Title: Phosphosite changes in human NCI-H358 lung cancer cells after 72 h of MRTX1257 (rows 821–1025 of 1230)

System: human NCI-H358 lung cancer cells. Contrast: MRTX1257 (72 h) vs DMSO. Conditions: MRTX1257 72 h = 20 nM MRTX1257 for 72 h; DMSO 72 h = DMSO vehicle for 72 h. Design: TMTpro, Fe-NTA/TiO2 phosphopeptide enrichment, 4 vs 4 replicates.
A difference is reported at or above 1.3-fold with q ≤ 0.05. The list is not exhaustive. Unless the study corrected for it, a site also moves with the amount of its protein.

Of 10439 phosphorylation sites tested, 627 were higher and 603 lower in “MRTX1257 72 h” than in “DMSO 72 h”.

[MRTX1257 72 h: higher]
• RAP1GAP S499 – Rap1 GTPase-activating protein 1 [P47736]  1.5-fold, 4/4 agree
• PCYT1A S323 – Choline-phosphate cytidylyltransferase A [P49585]  1.5-fold, 4/4 agree
• EXOC7 S250 – Exocyst complex component 7 [Q9UPT5]  1.5-fold, 4/4 agree
• TJP3 S112 – Tight junction protein ZO-3 [O95049]  1.5-fold, 4/4 agree
• STIM1 S575 – Stromal interaction molecule 1 [Q13586]  1.5-fold, 4/4 agree
• EVPL S1263 – Envoplakin [Q92817]  1.5-fold, 4/4 agree
• SH3BP5L S350 – SH3 domain-binding protein 5-like [Q7L8J4]  1.5-fold, 4/4 agree
• GRIP1 S43 – Glutamate receptor-interacting protein 1 [Q9Y3R0]  1.5-fold, 4/4 agree
• HID1 T584 – Protein HID1 [Q8IV36]  1.5-fold, 4/4 agree
• ANK3 T4332 – Ankyrin-3 [Q12955]  1.5-fold, 4/4 agree
• ARHGAP39 S366 – Rho GTPase-activating protein 39 [Q9C0H5]  1.5-fold, 4/4 agree
• FRS2 S428 – Fibroblast growth factor receptor substrate 2 [Q8WU20]  1.5-fold, 4/4 agree
• USP6NL S716 – USP6 N-terminal-like protein [Q92738]  1.5-fold, 4/4 agree
• PHLDB1 S489 – Pleckstrin homology-like domain family B member 1 [Q86UU1]  1.5-fold, 4/4 agree
• MFSD6 T10 – Major facilitator superfamily domain-containing protein 6 [Q6ZSS7]  1.5-fold, 4/4 agree
• PRICKLE2 S806 – Prickle-like protein 2 [Q7Z3G6]  1.5-fold, 4/4 agree
• HYCC2 S398 – Hyccin 2 [Q8IXS8]  1.5-fold, 4/4 agree
• SRRM1 S605 – Serine/arginine repetitive matrix protein 1 [Q8IYB3]  1.5-fold, 4/4 agree
• IRX5 T237 – Iroquois-class homeodomain protein IRX-5 [P78411]  1.5-fold, 4/4 agree
• RAPGEF1 S296 – Rap guanine nucleotide exchange factor 1 [Q13905]  1.5-fold, 4/4 agree
• SOWAHB S271 – Ankyrin repeat domain-containing protein SOWAHB [A6NEL2]  1.5-fold, 4/4 agree
• LMNA S22 – Prelamin-A/C [P02545]  1.5-fold, 4/4 agree
• WWC1 S947 – Protein KIBRA [Q8IX03]  1.5-fold, 4/4 agree
• ZDHHC5 S554 – Palmitoyltransferase ZDHHC5 [Q9C0B5]  1.5-fold, 4/4 agree
• SNTA1 S201 – Alpha-1-syntrophin [Q13424]  1.5-fold, 4/4 agree
• GTF3C2 S901 – General transcription factor 3C polypeptide 2 [Q8WUA4]  1.5-fold, 4/4 agree
• TCF19 T263 – Transcription factor 19 [Q9Y242]  1.5-fold, 4/4 agree
• SIPA1L1 S318 – Signal-induced proliferation-associated 1-like protein 1 [O43166]  1.5-fold, 4/4 agree
• FBXO42 S488 – F-box only protein 42 [Q6P3S6]  1.5-fold, 4/4 agree
• DNAJC5 S12 – DnaJ homolog subfamily C member 5 [Q9H3Z4]  1.5-fold, 4/4 agree
• WASH6P S327 – WAS protein family homolog 6 [Q9NQA3]  1.4-fold, 4/4 agree
• ZZZ3 S113 – ZZ-type zinc finger-containing protein 3 [Q8IYH5]  1.4-fold, 4/4 agree
• GPRIN1 S704 – G protein-regulated inducer of neurite outgrowth 1 [Q7Z2K8]  1.4-fold, 4/4 agree
• LMO7 S1510 – LIM domain only protein 7 [Q8WWI1]  1.4-fold, 4/4 agree
• KLC4 S460 – Kinesin light chain 4 [Q9NSK0]  1.4-fold, 4/4 agree
• PRP4K S241 – Serine/threonine-protein kinase PRP4 homolog [Q13523]  1.4-fold, 4/4 agree
• AHDC1 S1507 – Transcription factor Gibbin [Q5TGY3]  1.4-fold, 4/4 agree
• KLF11 S124 – Krueppel-like factor 11 [O14901]  1.4-fold, 4/4 agree
• WDR90 S1046 – WD repeat-containing protein 90 [Q96KV7]  1.4-fold, 4/4 agree
• PRPF38B S529 – Pre-mRNA-splicing factor 38B [Q5VTL8]  1.4-fold, 4/4 agree
• MAP7D3 S229 – MAP7 domain-containing protein 3 [Q8IWC1]  1.4-fold, 4/4 agree
• ARHGAP29 S519 – Rho GTPase-activating protein 29 [Q52LW3]  1.4-fold, 4/4 agree
• SEPTIN9 T142 – Septin-9 [Q9UHD8]  1.4-fold, 4/4 agree
• SSH3 S87 – Protein phosphatase Slingshot homolog 3 [Q8TE77]  1.4-fold, 4/4 agree
• SRRM2 S2694 – Serine/arginine repetitive matrix protein 2 [Q9UQ35]  1.4-fold, 4/4 agree
• MAP1A S2022 – Microtubule-associated protein 1A [P78559]  1.4-fold, 4/4 agree
• SLC35F6 T365 – Solute carrier family 35 member F6 [Q8N357]  1.4-fold, 4/4 agree
• RASAL2 T620 – Ras GTPase-activating protein nGAP [Q9UJF2]  1.4-fold, 4/4 agree
• CHERP S806 – Calcium homeostasis endoplasmic reticulum protein [Q8IWX8]  1.4-fold, 4/4 agree
• RASAL2 S928 – Ras GTPase-activating protein nGAP [Q9UJF2]  1.4-fold, 4/4 agree
• PNISR S563 – Arginine/serine-rich protein PNISR [Q8TF01]  1.4-fold, 4/4 agree
• INTS10 S231 – Integrator complex subunit 10 [Q9NVR2]  1.4-fold, 4/4 agree
• PCNX3 S1955 – Pecanex-like protein 3 [Q9H6A9]  1.4-fold, 4/4 agree
• NCOR1 S992 – Nuclear receptor corepressor 1 [O75376]  1.4-fold, 4/4 agree
• FYTTD1 S15 – UAP56-interacting factor [Q96QD9]  1.4-fold, 4/4 agree
• PPP1R13L S134 – RelA-associated inhibitor [Q8WUF5]  1.4-fold, 4/4 agree
• NPDC1 S229 – Neural proliferation differentiation and control protein 1 [Q9NQX5]  1.4-fold, 4/4 agree
• SHROOM3 S1021 – Protein Shroom3 [Q8TF72]  1.4-fold, 4/4 agree
• NCOR2 S1479 – Nuclear receptor corepressor 2 [Q9Y618]  1.4-fold, 4/4 agree
• HMGN3 S78 – High mobility group nucleosome-binding domain-containing protein 3 [Q15651]  1.4-fold, 4/4 agree
• KANK2 S375 – KN motif and ankyrin repeat domain-containing protein 2 [Q63ZY3]  1.4-fold, 4/4 agree
• DENND4C S1252 – DENN domain-containing protein 4C [Q5VZ89]  1.4-fold, 4/4 agree
• VCL S290 – Vinculin [P18206]  1.4-fold, 4/4 agree
• SVIL S50 – Supervillin [O95425]  1.4-fold, 4/4 agree
• SSH3 S484 – Protein phosphatase Slingshot homolog 3 [Q8TE77]  1.4-fold, 4/4 agree
• SNAP23 S20 – Synaptosomal-associated protein 23 [O00161]  1.4-fold, 4/4 agree
• SEC24B S1224 – Protein transport protein Sec24B [O95487]  1.4-fold, 4/4 agree
• CBX5 S14 – Chromobox protein homolog 5 [P45973]  1.4-fold, 4/4 agree
• PRPF40A S888 – Pre-mRNA-processing factor 40 homolog A [O75400]  1.4-fold, 4/4 agree
• PDLIM2 S197 – PDZ and LIM domain protein 2 [Q96JY6]  1.4-fold, 4/4 agree
• AKAP5 S178 – A-kinase anchor protein 5 [P24588]  1.4-fold, 4/4 agree
• SVIL S673 – Supervillin [O95425]  1.4-fold, 4/4 agree
• VGLL4 S52 – Transcription cofactor vestigial-like protein 4 [Q14135]  1.4-fold, 4/4 agree
• SNAP23 S110 – Synaptosomal-associated protein 23 [O00161]  1.4-fold, 4/4 agree
• RBL2 S662 – Retinoblastoma-like protein 2 [Q08999]  1.4-fold, 4/4 agree
• PHLDB1 S461 – Pleckstrin homology-like domain family B member 1 [Q86UU1]  1.4-fold, 4/4 agree
• NHSL3 S929 – NHS-like protein 3 [Q9P206]  1.4-fold, 4/4 agree
• ZKSCAN1 S13 – Zinc finger protein with KRAB and SCAN domains 1 [P17029]  1.4-fold, 4/4 agree
• LLGL2 S1000 – LLGL scribble cell polarity complex component 2 [Q6P1M3]  1.4-fold, 4/4 agree
• SH3BP5L S362 – SH3 domain-binding protein 5-like [Q7L8J4]  1.4-fold, 4/4 agree
• MAST2 S74 – Microtubule-associated serine/threonine-protein kinase 2 [Q6P0Q8]  1.4-fold, 4/4 agree
• PLEKHA7 S907 – Pleckstrin homology domain-containing family A member 7 [Q6IQ23]  1.4-fold, 4/4 agree
• BCL6 S333 – B-cell lymphoma 6 protein [P41182]  1.4-fold, 4/4 agree
• CSNK1D S331 – Casein kinase I isoform delta [P48730]  1.4-fold, 4/4 agree
• NCOA2 S736 – Nuclear receptor coactivator 2 [Q15596]  1.4-fold, 4/4 agree
• NUMBL S411 – Numb-like protein [Q9Y6R0]  1.4-fold, 4/4 agree
• PPFIA1 S666 – Liprin-alpha-1 [Q13136]  1.4-fold, 4/4 agree
• PLEKHA2 S401 – Pleckstrin homology domain-containing family A member 2 [Q9HB19]  1.4-fold, 4/4 agree
• EEF2K S74 – Eukaryotic elongation factor 2 kinase [O00418]  1.4-fold, 4/4 agree
• TRIM28 T541 – Transcription intermediary factor 1-beta [Q13263]  1.4-fold, 4/4 agree
• MPRIP S993 – Myosin phosphatase Rho-interacting protein [Q6WCQ1]  1.4-fold, 4/4 agree
• ZZZ3 S391 – ZZ-type zinc finger-containing protein 3 [Q8IYH5]  1.4-fold, 4/4 agree
• BCLAF3 S100 – BCLAF1 and THRAP3 family member 3 [A2AJT9]  1.4-fold, 4/4 agree
• PXN S260 – Paxillin [P49023]  1.4-fold, 4/4 agree
• BCL9 T115 – B-cell CLL/lymphoma 9 protein [O00512]  1.4-fold, 4/4 agree
• RUNX1 T14 – Runt-related transcription factor 1 [Q01196]  1.4-fold, 4/4 agree
• MICAL3 S1759 – [F-actin]-monooxygenase MICAL3 [Q7RTP6]  1.4-fold, 4/4 agree
• MBD4 S428 – Methyl-CpG-binding domain protein 4 [O95243]  1.4-fold, 4/4 agree
• PSEN1 S367 – Presenilin-1 [P49768]  1.4-fold, 4/4 agree
• ZMYND11 S444 – Zinc finger MYND domain-containing protein 11 [Q15326]  1.4-fold, 4/4 agree
• TMEM201 S529 – Transmembrane protein 201 [Q5SNT2]  1.4-fold, 4/4 agree
• SYNE2 S2781 – Nesprin-2 [Q8WXH0]  1.4-fold, 4/4 agree
• IRX5 T270 – Iroquois-class homeodomain protein IRX-5 [P78411]  1.4-fold, 4/4 agree

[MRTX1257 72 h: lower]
• MAP1B S1797 – Microtubule-associated protein 1B [P46821]  1.4-fold, 4/4 agree
• CLASP1 S1091 – CLIP-associating protein 1 [Q7Z460]  1.4-fold, 4/4 agree
• TLE3 S286 – Transducin-like enhancer protein 3 [Q04726]  1.4-fold, 4/4 agree
• NUDC S139 – Nuclear migration protein nudC [Q9Y266]  1.4-fold, 4/4 agree
• NPM1 S70 – Nucleophosmin [P06748]  1.4-fold, 4/4 agree
• STK10 S454 – Serine/threonine-protein kinase 10 [O94804]  1.4-fold, 4/4 agree
• NUFIP2 S376 – FMR1-interacting protein NUFIP2 [Q7Z417]  1.4-fold, 4/4 agree
• FNBP4 T517 – Formin-binding protein 4 [Q8N3X1]  1.4-fold, 4/4 agree
• PPAN S238 – Suppressor of SWI4 1 homolog [Q9NQ55]  1.4-fold, 4/4 agree
• RPL31 S98 – Large ribosomal subunit protein eL31 [P62899]  1.4-fold, 4/4 agree
• SH3KBP1 S511 – SH3 domain-containing kinase-binding protein 1 [Q96B97]  1.4-fold, 4/4 agree
• RSRC2 T6 – Arginine/serine-rich coiled-coil protein 2 [Q7L4I2]  1.4-fold, 4/4 agree
• RPL13 S140 – Large ribosomal subunit protein eL13 [P26373]  1.4-fold, 4/4 agree
• IRS2 S1203 – Insulin receptor substrate 2 [Q9Y4H2]  1.4-fold, 4/4 agree
• WRNIP1 S470 – ATPase WRNIP1 [Q96S55]  1.4-fold, 4/4 agree
• RPL15 S34 – Large ribosomal subunit protein eL15 [P61313]  1.4-fold, 4/4 agree
• MYO5A S1652 – Unconventional myosin-Va [Q9Y4I1]  1.4-fold, 4/4 agree
• VRK1 S376 – Serine/threonine-protein kinase VRK1 [Q99986]  1.4-fold, 4/4 agree
• CLASP1 T711 – CLIP-associating protein 1 [Q7Z460]  1.4-fold, 4/4 agree
• PRKAR1A S83 – cAMP-dependent protein kinase type I-alpha regulatory subunit [P10644]  1.4-fold, 4/4 agree
• ARHGAP45 S619 – Rho GTPase-activating protein 45 [Q92619]  1.4-fold, 4/4 agree
• ARHGAP21 S1504 – Rho GTPase-activating protein 21 [Q5T5U3]  1.4-fold, 4/4 agree
• RNF181 S70 – E3 ubiquitin-protein ligase RNF181 [Q9P0P0]  1.4-fold, 4/4 agree
• SMC4 S27 – Structural maintenance of chromosomes protein 4 [Q9NTJ3]  1.4-fold, 4/4 agree
• CLASP2 S327 – CLIP-associating protein 2 [O75122]  1.4-fold, 4/4 agree
• R3HDM1 S261 – R3H domain-containing protein 1 [Q15032]  1.4-fold, 4/4 agree
• TNKS1BP1 S1666 – 182 kDa tankyrase-1-binding protein [Q9C0C2]  1.4-fold, 4/4 agree
• PIEZO1 S1820 – Piezo-type mechanosensitive ion channel component 1 [Q92508]  1.4-fold, 4/4 agree
• ERRFI1 S326 – ERBB receptor feedback inhibitor 1 [Q9UJM3]  1.4-fold, 4/4 agree
• CDIP1 S22 – Cell death-inducing p53-target protein 1 [Q9H305]  1.4-fold, 4/4 agree
• PPP1R12A S507 – Protein phosphatase 1 regulatory subunit 12A [O14974]  1.4-fold, 4/4 agree
• DDX59 S160 – Probable ATP-dependent RNA helicase DDX59 [Q5T1V6]  1.4-fold, 4/4 agree
• MDN1 T4898 – Midasin [Q9NU22]  1.4-fold, 4/4 agree
• ZNF217 S407 – Zinc finger protein 217 [O75362]  1.4-fold, 4/4 agree
• REXO4 S111 – RNA exonuclease 4 [Q9GZR2]  1.4-fold, 4/4 agree
• CEP170 S838 – Centrosomal protein of 170 kDa [Q5SW79]  1.4-fold, 4/4 agree
• SLC9A1 S796 – Sodium/hydrogen exchanger 1 [P19634]  1.4-fold, 4/4 agree
• SMC1A S360 – Structural maintenance of chromosomes protein 1A [Q14683]  1.4-fold, 4/4 agree
• ZNF592 S142 – Zinc finger protein 592 [Q92610]  1.4-fold, 4/4 agree
• DCP1A T531 – mRNA-decapping enzyme 1A [Q9NPI6]  1.4-fold, 4/4 agree
• PPP2R3A S562 – Serine/threonine-protein phosphatase 2A regulatory subunit B'' subunit alpha [Q06190]  1.4-fold, 4/4 agree
• PSMD2 S16 – 26S proteasome non-ATPase regulatory subunit 2 [Q13200]  1.4-fold, 4/4 agree
• MON1A S153 – Vacuolar fusion protein MON1 homolog A [Q86VX9]  1.4-fold, 4/4 agree
• NPM1 Y67 – Nucleophosmin [P06748]  1.4-fold, 4/4 agree
• PALM2AKAP2 S606 – PALM2-AKAP2 fusion protein [Q9Y2D5]  1.4-fold, 4/4 agree
• DNAJC6 S570 – Auxilin [O75061]  1.4-fold, 4/4 agree
• ATG16L1 S287 – Autophagy-related protein 16-1 [Q676U5]  1.4-fold, 4/4 agree
• EPS15 S796 – Epidermal growth factor receptor substrate 15 [P42566]  1.4-fold, 4/4 agree
• TPI1 S21 – Triosephosphate isomerase [P60174]  1.4-fold, 4/4 agree
• EGFR T693 – Epidermal growth factor receptor [P00533]  1.4-fold, 4/4 agree
• WRNIP1 S65 – ATPase WRNIP1 [Q96S55]  1.4-fold, 4/4 agree
• ALDOA S46 – Fructose-bisphosphate aldolase A [P04075]  1.4-fold, 4/4 agree
• PHLDA2 S144 – Pleckstrin homology-like domain family A member 2 [Q53GA4]  1.4-fold, 4/4 agree
• MAP3K4 T447 – Mitogen-activated protein kinase kinase kinase 4 [Q9Y6R4]  1.4-fold, 4/4 agree
• INAVA T386 – Innate immunity activator protein [Q3KP66]  1.4-fold, 4/4 agree
• FLNA S1459 – Filamin-A [P21333]  1.4-fold, 4/4 agree
• RETREG3 S320 – Reticulophagy regulator 3 [Q86VR2]  1.4-fold, 4/4 agree
• LBR S97 – Delta(14)-sterol reductase LBR [Q14739]  1.4-fold, 4/4 agree
• PTPN12 S468 – Tyrosine-protein phosphatase non-receptor type 12 [Q05209]  1.4-fold, 4/4 agree
• STK39 S371 – STE20/SPS1-related proline-alanine-rich protein kinase [Q9UEW8]  1.4-fold, 4/4 agree
• LARP1 S548 – La-related protein 1 [Q6PKG0]  1.4-fold, 4/4 agree
• STRN3 S229 – Striatin-3 [Q13033]  1.4-fold, 4/4 agree
• MDC1 T1589 – Mediator of DNA damage checkpoint protein 1 [Q14676]  1.4-fold, 4/4 agree
• MPLKIP S40 – M-phase-specific PLK1-interacting protein [Q8TAP9]  1.4-fold, 4/4 agree
• ARHGAP27 S466 – Rho GTPase-activating protein 27 [Q6ZUM4]  1.4-fold, 4/4 agree
• WDR62 S33 – WD repeat-containing protein 62 [O43379]  1.4-fold, 4/4 agree
• POLD3 S307 – DNA polymerase delta subunit 3 [Q15054]  1.4-fold, 4/4 agree
• CFL1 T25 – Cofilin-1 [P23528]  1.4-fold, 4/4 agree
• RIN1 S337 – Ras and Rab interactor 1 [Q13671]  1.4-fold, 4/4 agree
• KANK1 T1334 – KN motif and ankyrin repeat domain-containing protein 1 [Q14678]  1.4-fold, 4/4 agree
• ILF3 S812 – Interleukin enhancer-binding factor 3 [Q12906]  1.4-fold, 4/4 agree
• NEDD4L S449 – E3 ubiquitin-protein ligase NEDD4-like [Q96PU5]  1.4-fold, 4/4 agree
• MAP1B T1949 – Microtubule-associated protein 1B [P46821]  1.4-fold, 4/4 agree
• CLUH S664 – Clustered mitochondria protein homolog [O75153]  1.4-fold, 4/4 agree
• SLC4A1AP S90 – Kanadaptin [Q9BWU0]  1.4-fold, 4/4 agree
• DHRS11 S197 – Dehydrogenase/reductase SDR family member 11 [Q6UWP2]  1.4-fold, 4/4 agree
• NUP35 S259 – Nucleoporin NUP35 [Q8NFH5]  1.4-fold, 4/4 agree
• BCAR1 S639 – Breast cancer anti-estrogen resistance protein 1 [P56945]  1.4-fold, 4/4 agree
• CAMSAP1 S1372 – Calmodulin-regulated spectrin-associated protein 1 [Q5T5Y3]  1.4-fold, 4/4 agree
• CLASP2 S596 – CLIP-associating protein 2 [O75122]  1.4-fold, 4/4 agree
• ZNF516 T930 – Zinc finger protein 516 [Q92618]  1.4-fold, 4/4 agree
• NFIL3 S301 – Nuclear factor interleukin-3-regulated protein [Q16649]  1.4-fold, 4/4 agree
• RIF1 S1236 – Telomere-associated protein RIF1 [Q5UIP0]  1.4-fold, 4/4 agree
• ENO1 S263 – Alpha-enolase [P06733]  1.4-fold, 4/4 agree
• GBF1 S1781 – Golgi-specific brefeldin A-resistance guanine nucleotide exchange factor 1 [Q92538]  1.4-fold, 4/4 agree
• PPP1R14A S26 – Protein phosphatase 1 regulatory subunit 14A [Q96A00]  1.4-fold, 4/4 agree
• RFFL S240 – E3 ubiquitin-protein ligase rififylin [Q8WZ73]  1.4-fold, 4/4 agree
• NUP98 S1028 – Nuclear pore complex protein Nup98-Nup96 [P52948]  1.4-fold, 4/4 agree
• PPP1R10 S313 – Serine/threonine-protein phosphatase 1 regulatory subunit 10 [Q96QC0]  1.4-fold, 4/4 agree
• AJUBA S263 – LIM domain-containing protein ajuba [Q96IF1]  1.4-fold, 4/4 agree
• ACTL6A S233 – Actin-like protein 6A [O96019]  1.4-fold, 4/4 agree
• STRN4 T377 – Striatin-4 [Q9NRL3]  1.4-fold, 4/4 agree
• TPD52L2 S96 – Tumor protein D54 [O43399]  1.4-fold, 4/4 agree
• MAP1A S1218 – Microtubule-associated protein 1A [P78559]  1.4-fold, 4/4 agree
• CLASP2 S370 – CLIP-associating protein 2 [O75122]  1.4-fold, 4/4 agree
• PAK4 S104 – Serine/threonine-protein kinase PAK 4 [O96013]  1.4-fold, 4/4 agree
• SH3BP1 S695 – SH3 domain-binding protein 1 [Q9Y3L3]  1.4-fold, 4/4 agree
• PALM2AKAP2 S383 – PALM2-AKAP2 fusion protein [Q9Y2D5]  1.4-fold, 4/4 agree
• DNAJC17 T170 – DnaJ homolog subfamily C member 17 [Q9NVM6]  1.4-fold, 4/4 agree
• EIF5B S164 – Eukaryotic translation initiation factor 5B [O60841]  1.4-fold, 4/4 agree
• MDC1 S376 – Mediator of DNA damage checkpoint protein 1 [Q14676]  1.4-fold, 4/4 agree
• TRUB1 S11 – Pseudouridylate synthase TRUB1 [Q8WWH5]  1.4-fold, 4/4 agree